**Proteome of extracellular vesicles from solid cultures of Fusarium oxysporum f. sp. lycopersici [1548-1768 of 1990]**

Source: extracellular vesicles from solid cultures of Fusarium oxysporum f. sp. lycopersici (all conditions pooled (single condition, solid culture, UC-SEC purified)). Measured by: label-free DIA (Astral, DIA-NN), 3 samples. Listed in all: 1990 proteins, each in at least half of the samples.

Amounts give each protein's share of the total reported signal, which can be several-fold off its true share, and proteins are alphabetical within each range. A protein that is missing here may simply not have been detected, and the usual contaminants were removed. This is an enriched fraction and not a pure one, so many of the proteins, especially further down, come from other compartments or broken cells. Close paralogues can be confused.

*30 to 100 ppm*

| Gene name | Protein id | Name |
| --- | --- | --- |
| FOTG_00035 | X0NSR7 | Major facilitator superfamily (MFS) profile domain-containing protein |
| FOTG_00119 | X0MC02 | UfSP1/2/DUB catalytic domain-containing protein |
| FOTG_00138 | X0MBV2 | rRNA-processing protein EBP2 |
| FOTG_00152 | X0MQI7 | Tropomyosin-2 |
| FOTG_00162 | X0MC64 | Rho-GTPase-activating protein 8 |
| FOTG_00182 | X0MC63 | Small ribosomal subunit protein mS41 |
| FOTG_00223 | X0MQB2 | Glutamine-dependent NAD(+) synthetase |
| FOTG_00250 | X0MCC8 | ubiquitinyl hydrolase 1 |
| FOTG_00461 | X0MDH0 | Glycerol 3-phosphatase 1 |
| FOTG_00464 | X0MRT6 | DUF4110 domain-containing protein |
| FOTG_00633 | X0NUE9 | 60S ribosome subunit biogenesis protein NIP7 |
| FOTG_00671 | X0MS92 | adenosine kinase |
| FOTG_00692 | X0MEG2 | ubiquitinyl hydrolase 1 |
| FOTG_00952 | X0MFU2 | U3 small nucleolar RNA-associated protein 10 |
| FOTG_00959 | X0MUB2 | Pyrroline-5-carboxylate reductase |
| FOTG_00964 | X0MTU1 | AGC/PKA protein kinase |
| FOTG_00974 | X0MFX7 | Ribosome-interacting GTPase 1 |
| FOTG_00981 | X0MUE4 | Selenoprotein W-like protein |
| FOTG_01071 | X0MUF7 | DnaJ like subfamily C member 7 |
| FOTG_01148 | X0MGX4 | Reticulocyte-binding protein 2 like protein a |
| FOTG_01242 | X0M830 | Uncharacterized protein |
| FOTG_01258 | X0M8F7 | Component of actin cortical patches LAS17 |
| FOTG_01280 | X0MLZ2 | Carboxylic ester hydrolase |
| FOTG_01352 | X0MM81 | Acetyltransferase |
| FOTG_01435 | X0M974 | PH-response regulator protein palI/prr-5 |
| FOTG_01441 | X0M8Y1 | Tip elongation aberrant protein 1 |
| FOTG_01457 | X0M907 | Transporter |
| FOTG_01466 | X0M9C2 | PARP-type domain-containing protein |
| FOTG_01636 | X0MA64 | Sulfite reductase (NADPH) flavoprotein alpha-component |
| FOTG_01671 | X0MAA6 | Mitochondrial 2-oxodicarboxylate carrier 2 |
| FOTG_01681 | X0MA59 | aspartate-semialdehyde dehydrogenase |
| FOTG_01722 | X0NRK0 | Uncharacterized protein |
| FOTG_01740 | X0MAF2 | Ectonucleotide pyrophosphatase/phosphodiesterase family member 1/3 |
| FOTG_01783 | X0MAQ5 | V-type proton ATPase proteolipid subunit |
| FOTG_01800 | X0NS00 | chitinase |
| FOTG_01870 | X0MB94 | homogentisate 1,2-dioxygenase |
| FOTG_01878 | X0MPT1 | Serine hydroxymethyltransferase |
| FOTG_01895 | X0MB39 | Aminopeptidase |
| FOTG_01909 | X0MPW3 | Mitochondrial genome maintenance protein MGM101 |
| FOTG_01925 | X0NSH8 | Acetyl-CoA transporter |
| FOTG_01964 | X0NL09 | AAA+ ATPase domain-containing protein |
| FOTG_02236 | X0NLV0 | High-affinity iron transporter |
| FOTG_02256 | X0NLY2 | Amino acid transporter transmembrane domain-containing protein |
| FOTG_02282 | X0MJW2 | MARVEL domain-containing protein |
| FOTG_02323 | X0M6I6 | Formate dehydrogenase |
| FOTG_02337 | X0M6Q4 | PhoD-like phosphatase metallophosphatase domain-containing protein |
| FOTG_02348 | X0MKA8 | Serine/threonine-protein phosphatase |
| FOTG_02385 | X0M6M2 | Protein cwh43 |
| FOTG_02444 | X0M6V1 | NPP1 domain protein |
| FOTG_02445 | X0MKN5 | Dedicator of cytokinesis protein 1 |
| FOTG_02485 | X0M716 | UBA domain-containing protein |
| FOTG_02503 | X0MKE2 | cysteine--tRNA ligase |
| FOTG_02572 | X0ML41 | CAAX prenyl protease |
| FOTG_02596 | X0M7F6 | FAD-binding PCMH-type domain-containing protein |
| FOTG_02637 | X0M7K1 | mitogen-activated protein kinase kinase |
| FOTG_02673 | X0M7Y5 | Mannitol-1-phosphate 5-dehydrogenase |
| FOTG_02775 | X0NIJ7 | alpha-1,2-Mannosidase |
| FOTG_02805 | X0M2K6 | Small ribosomal subunit protein mS35 mitochondrial conserved domain-containing protein |
| FOTG_02890 | X0M351 | Protein BOI2 |
| FOTG_02985 | X0NJI9 | Geranylgeranyl pyrophosphate synthase |
| FOTG_03063 | X0NJZ1 | Altered inheritance of mitochondria protein 24, mitochondrial |
| FOTG_03184 | X0MI57 | dCMP deaminase |
| FOTG_03198 | X0M4D3 | Protein SnodProt1 |
| FOTG_03283 | X0MII9 | peptidylprolyl isomerase |
| FOTG_03391 | X0MDN1 | ATP-dependent DNA helicase II subunit 1 |
| FOTG_03408 | X0ME49 | Transcription initiation factor IIA subunit 2 |
| FOTG_03476 | X0MEG1 | Dynein heavy chain, cytoplasmic |
| FOTG_03612 | X0M1I7 | ERG27-3-keto sterol reductase |
| FOTG_03614 | X0MF32 | Ubiquinol-cytochrome C reductase hinge domain-containing protein |
| FOTG_03791 | X0LXV6 | Alpha-L-rhamnosidase C |
| FOTG_03834 | X0MC29 | RRM domain-containing protein |
| FOTG_03843 | X0MC45 | Guanylate kinase-like domain-containing protein |
| FOTG_04054 | X0LZ93 | MMS19 nucleotide excision repair protein |
| FOTG_04055 | X0MD84 | Signal peptidase complex subunit 2 |
| FOTG_04077 | X0NFG4 | Probable dipeptidyl-aminopeptidase B |
| FOTG_04150 | X0LZZ4 | PXMP2/4 family protein 3 |
| FOTG_04193 | X0M042 | Heterokaryon incompatibility domain-containing protein |
| FOTG_04263 | X0LW05 | DNA-directed RNA polymerase subunit |
| FOTG_04338 | X0MA04 | HECT-type E3 ubiquitin transferase |
| FOTG_04357 | X0MAI8 | Ras guanine nucleotide exchange factor A |
| FOTG_04373 | X0LWY5 | tRNA-dihydrouridine(47) synthase |
| FOTG_04459 | X0LX94 | HMG box domain-containing protein |
| FOTG_04485 | X0LXD0 | DUF3844 domain-containing protein |
| FOTG_04489 | X0MAJ5 | arginine--tRNA ligase |
| FOTG_04521 | X0LX32 | Aurora kinase |
| FOTG_04618 | X0MB06 | Uncharacterized protein |
| FOTG_04647 | X0NDP6 | Counting factor 60 |
| FOTG_04761 | X0NAA8 | Cytochrome b-c1 complex subunit Rieske, mitochondrial |
| FOTG_04767 | X0M7T5 | Peptide hydrolase |
| FOTG_04865 | X0NAR7 | Orotate phosphoribosyltransferase |
| FOTG_04874 | X0NAU2 | Hsp70-like protein |
| FOTG_04900 | X0LV01 | Structural maintenance of chromosomes protein |
| FOTG_05014 | X0LVR6 | gamma-glutamylcyclotransferase |
| FOTG_05037 | X0LVI1 | Nitroalkane oxidase |
| FOTG_05344 | X0M6F2 | Ubiquitin conjugation factor E4 B |
| FOTG_05363 | X0LTC4 | Serine-rich protein |
| FOTG_05454 | X0M6Y1 | Zinc finger protein |
| FOTG_05544 | X0M7T4 | Methionine aminopeptidase |
| FOTG_05673 | X0N6R5 | Protein arginine N-methyltransferase 1 |
| FOTG_05727 | X0N707 | DNA polymerase epsilon subunit D |
| FOTG_05734 | X0M509 | non-specific serine/threonine protein kinase |
| FOTG_05765 | X0LRH8 | Ammonium-dependent carbamoyl phosphate synthetase |
| FOTG_05901 | X0M5V2 | Adenylyl-sulfate kinase |
| FOTG_05939 | X0LSH8 | Synaptosomal-associated protein, 23kDa |
| FOTG_06040 | X0LNR7 | Phospho-2-dehydro-3-deoxyheptonate aldolase |
| FOTG_06060 | X0N4Q4 | U6 snRNA-associated Sm-like protein LSm6 |
| FOTG_06087 | X0M2I3 | rRNA-processing protein utp23 |
| FOTG_06158 | X0LPG8 | Ubiquitin carboxyl-terminal hydrolase |
| FOTG_06167 | X0LPH5 | ATP synthase subunit 4 |
| FOTG_06168 | X0N5E5 | CCAAT-binding factor domain-containing protein |
| FOTG_06262 | X0LPW2 | ATP synthase subunit 5, mitochondrial |
| FOTG_06280 | X0LQ65 | Nif-specific regulatory protein |
| FOTG_06298 | X0LQ96 | DNA-directed RNA polymerase subunit beta |
| FOTG_06408 | X0LLV6 | BUD7 protein |
| FOTG_06451 | X0LM21 | Alpha-1,3-mannosyltransferase CMT1 |
| FOTG_06502 | X0M151 | Protein phosphatase |
| FOTG_06602 | X0M1M4 | Glycine-rich domain-containing protein 1 |
| FOTG_06634 | X0M1F0 | Protein F37C4.5 |
| FOTG_06738 | X0LNI2 | Pre-mRNA-splicing factor SYF1 |
| FOTG_06761 | X0LKM9 | Inhibitor I9 domain-containing protein |
| FOTG_06789 | X0LKI8 | Protein arginine N-methyltransferase |
| FOTG_06923 | X0LL80 | Transcription factor 25 |
| FOTG_06942 | X0N241 | Syntaxin 7 |
| FOTG_07103 | X0N0B9 | CBM-cenC domain-containing protein |
| FOTG_07152 | X0LYG6 | Galactose oxidase |
| FOTG_07227 | X0LJQ9 | Amino acid transporter transmembrane domain-containing protein |
| FOTG_07279 | X0LK32 | Signal recognition particle 54 kDa protein |
| FOTG_07358 | X0LYT9 | Phospholipid-transporting ATPase |
| FOTG_07427 | X0LWX2 | Ribosomal RNA small subunit methyltransferase NEP1 |
| FOTG_07435 | X0LI94 | DNA repair and recombination protein RAD54 and RAD54-like protein |
| FOTG_07597 | X0LXH1 | Protein transport protein SEC31 |
| FOTG_07598 | X0LJ51 | Golgi to ER traffic protein 2 |
| FOTG_07624 | X0LXJ4 | SAM-dependent MTase RsmB/NOP-type domain-containing protein |
| FOTG_07771 | X0LW18 | Actin-like protein arp5 |
| FOTG_07818 | X0LHE4 | Bms1-type G domain-containing protein |
| FOTG_07927 | X0LHV7 | ABC transporter domain-containing protein |
| FOTG_07929 | X0LWE6 | tRNA (guanine(26)-N(2))-dimethyltransferase |
| FOTG_07930 | X0LI42 | Glycogen debranching enzyme |
| FOTG_07937 | X0LI53 | Calcium permeable stress-gated cation channel 1 |
| FOTG_07971 | X0LV59 | 2-oxoglutarate dehydrogenase, mitochondrial |
| FOTG_08025 | X0LGP7 | Uncharacterized protein |
| FOTG_08048 | X0LVH2 | MFS transporter, DHA1 family, multidrug resistance protein |
| FOTG_08114 | X0MXN6 | Small-subunit processome Utp12 domain-containing protein |
| FOTG_08431 | X0LF18 | Xaa-Pro aminopeptidase |
| FOTG_08442 | X0LTQ2 | AAT family amino acid transporter |
| FOTG_08537 | X0LF39 | tRNA pseudouridine38-40 synthase |
| FOTG_08601 | X0LSR3 | T-complex protein 1 subunit delta |
| FOTG_08655 | X0LDZ4 | Anthranilate phosphoribosyltransferase |
| FOTG_08682 | X0LT39 | COP9 signalosome complex subunit 4 |
| FOTG_08743 | X0LEI6 | RNA helicase |
| FOTG_08799 | X0LD56 | glucan 1,3-beta-glucosidase |
| FOTG_08834 | X0LDK3 | EVE domain-containing protein |
| FOTG_08889 | X0LDR2 | Uncharacterized protein |
| FOTG_08964 | X0MUG7 | CS domain-containing protein |
| FOTG_09130 | X0LCS8 | Trafficking protein particle complex subunit 6B |
| FOTG_09192 | X0LQH8 | Uncharacterized protein |
| FOTG_09239 | X0LC42 | IMP-specific 5'-nucleotidase 1 |
| FOTG_09407 | X0LAW4 | Mandelate racemase |
| FOTG_09436 | X0LPH6 | fructose-bisphosphatase |
| FOTG_09465 | X0LPL1 | Deacetylase sirtuin-type domain-containing protein |
| FOTG_09507 | X0LBL2 | Major facilitator superfamily (MFS) profile domain-containing protein |
| FOTG_09593 | X0LAM4 | Xanthan lyase |
| FOTG_09679 | X0LAH3 | Epoxide hydrolase N-terminal domain-containing protein |
| FOTG_09697 | X0MQY2 | Subtilisin |
| FOTG_09758 | X0MPK2 | Major facilitator superfamily (MFS) profile domain-containing protein |
| FOTG_09858 | X0L9Q2 | RNA helicase |
| FOTG_09863 | X0LNS6 | Glutamate carboxypeptidase II |
| FOTG_09896 | X0MQ90 | Ubiquitin-like domain-containing protein |
| FOTG_09925 | X0LM61 | RNase III domain-containing protein |
| FOTG_09961 | X0L8R8 | BAR domain-containing protein |
| FOTG_09974 | X0L8T4 | Cystathionine beta-lyase |
| FOTG_10012 | X0LN15 | Inactive metallocarboxypeptidase ECM14 |
| FOTG_10029 | X0L8Z9 | Glycogenin-2 beta |
| FOTG_10037 | X0LN42 | CNH domain-containing protein |
| FOTG_10105 | X0L8H1 | DNA-directed RNA polymerase subunit beta |
| FOTG_10118 | X0L876 | Uncharacterized protein |
| FOTG_10154 | X0LM03 | DNA replication licensing factor MCM2 |
| FOTG_10440 | X0L7E5 | Extended synaptotagmin-3 |
| FOTG_10518 | X0L6X4 | Glycine-rich domain-containing protein 1 |
| FOTG_11035 | X0LJ58 | Ran guanine nucleotide release factor |
| FOTG_11036 | X0L5T5 | Hit family protein 1 |
| FOTG_11037 | X0L5J4 | CRAL-TRIO domain-containing protein |
| FOTG_11060 | X0L5M5 | dihydrolipoyllysine-residue succinyltransferase |
| FOTG_11070 | X0LIT6 | NADH-ubiquinone oxidoreductase 21 kDa subunit |
| FOTG_11091 | X0L4V6 | non-specific serine/threonine protein kinase |
| FOTG_11452 | X0LHR3 | Methyltransferase |
| FOTG_11576 | X0L3Q1 | AB hydrolase-1 domain-containing protein |
| FOTG_11598 | X0L3G4 | Oxidoreductase DltE |
| FOTG_11812 | X0LGD4 | Uncharacterized protein |
| FOTG_12088 | X0LFD6 | BZIP domain-containing protein |
| FOTG_12102 | X0LFF0 | N-alkane-inducible cytochrome P450 |
| FOTG_12225 | X0LF49 | Carbonic anhydrase |
| FOTG_12301 | X0LF22 | Ahmp1 protein |
| FOTG_12403 | X0L132 | Galactose oxidase |
| FOTG_12723 | X0LDS3 | Beta-galactosidase |
| FOTG_12886 | X0LDL5 | FAD-binding PCMH-type domain-containing protein |
| FOTG_13109 | X0LCD1 | Phenylacetaldoxime dehydratase |
| FOTG_13113 | X0LCM3 | Arabinan endo-1,5-alpha-L-arabinosidase |
| FOTG_13257 | X0MDP2 | NADH:flavin oxidoreductase/NADH oxidase N-terminal domain-containing protein |
| FOTG_13504 | X0MCS1 | Uncharacterized protein |
| FOTG_13715 | X0LAM8 | Pro-apoptotic serine protease NMA111 |
| FOTG_13801 | X0LAF4 | CCT-beta |
| FOTG_14072 | X0KW46 | Major facilitator superfamily (MFS) profile domain-containing protein |
| FOTG_14285 | X0KVJ3 | Ornithine cyclodeaminase |
| FOTG_15262 | X0KS73 | Modin |
| FOTG_15428 | X0KRL1 | Uncharacterized protein |
| FOTG_15552 | X0KRB9 | Dehydrogenase/reductase SDR family member on chromosome X |
| FOTG_15688 | X0L4I3 | L-sorbosone dehydrogenase |
| FOTG_16336 | X0L2R9 | Cyclin-D1-binding protein 1-like N-terminal domain-containing protein |
| FOTG_16338 | X0KP13 | Serine/threonine-protein kinase TOR |
| FOTG_16405 | X0L2P2 | Acetyl-coenzyme A synthetase |
| FOTG_16477 | X0M389 | Uncharacterized protein |
| FOTG_16796 | X0L1L3 | FAD-binding PCMH-type domain-containing protein |
| FOTG_16837 | X0KMJ6 | Allantoin permease |
| FOTG_16931 | X0L164 | Uncharacterized protein |
| FOTG_17523 | X0KZF0 | Potassium/sodium efflux P-type ATPase, fungal-type |
| FOTG_17896 | X0KJ39 | Protein sym1 |
| FOTG_17948 | X0KIY4 | FAD-binding PCMH-type domain-containing protein |
| FOTG_17986 | X0KIV0 | NAD-dependent epimerase/dehydratase domain-containing protein |
| FOTG_18163 | X0KXI4 | AAA+ ATPase domain-containing protein |
| NAT10 | X0LX98 | RNA cytidine acetyltransferase |